## Anionic metabolites in feces of germ-free C57BL/6 mice colonized with a Clostridia consortium

Germ-free C57BL/6 mice were colonized by gavage with a consortium of Clostridia, a class of anaerobic Firmicutes that is scarce in the neonatal gut. In the same study, this consortium conferred resistance to colonization by enteric pathogens. Freeze-dried feces were analysed by capillary electrophoresis time-of-flight mass spectrometry, in a panel covering mainly carboxylic acids, sugar phosphates and nucleotides.

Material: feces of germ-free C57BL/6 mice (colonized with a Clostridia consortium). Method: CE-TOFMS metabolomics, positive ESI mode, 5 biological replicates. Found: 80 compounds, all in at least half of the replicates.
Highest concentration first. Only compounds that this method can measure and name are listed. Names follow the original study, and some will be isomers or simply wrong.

Lactic acid
Homovanillic acid
Glycolic acid
Butyric acid
Succinic acid
Quinic acid
Citric acid
N-Acetylaspartic acid
NAD+
2-Hydroxyglutaric acid
Glucose 6-phosphate
Nicotinic acid
Malonic acid
Glyceric acid
2-Oxoglutaric acid
Taurocholic acid
N-Acetylglutamic acid
Glycerol 3-phosphate
Threonic acid
3-(4-Hydroxyphenyl)propionic acid
Cysteic acid
Azelaic acid
Malic acid
Glutaric acid
N-Acetylglucosamine 1-phosphate
3-Ureidopropionic acid
Isethionic acid
4-Hydroxyphenylacetic acid
4-Methyl-2-oxopentanoic acid
AMP
Cholic acid
5-Oxoproline
Uric acid
Sedoheptulose 7-phosphate
Fructose 6-phosphate
Acetyl-CoA
cis-Aconitic acid
3-Phosphoglyceric acid
Phenyllactic acid
Ribulose 5-phosphate
UMP
N-Acetylglucosamine 6-phosphate
3-(2-Hydroxyphenyl)propanoic acid
Isobutyryl-CoA
2-Hydroxypentanoic acid
Levulinic acid
Citramalic acid
Orotic acid
Isocitric acid
Glucose 1-phosphate
3-Hydroxybutyric acid
Methanesulfonic acid
N-Acetyl-beta-alanine
Isovaleric acid
CMP
ADP
O-Phosphoserine
Valeric acid
Adipic acid
2-Hydroxybutyric acid
Pimelic acid
2-Deoxyglucose 6-phosphate
2-Oxoisovaleric acid
trans-Aconitic acid
Sebacic acid
dTMP
UDP
Methyl sulfate
Ferulic acid
Fumaric acid
4-Acetylbutyric acid
3-Hydroxy-3-methylglutaric acid
XMP
Dodecanedioic acid
Quinolinic acid
Citraconic acid
Itaconic acid
Mucic acid
2-Hydroxyisobutyric acid
2-Isopropylmalic acid

Butyric acid, a typical fermentation product of Clostridia, is among the most abundant compounds, alongside lactic, glycolic and homovanillic acids. The exact species in the consortium are not specified.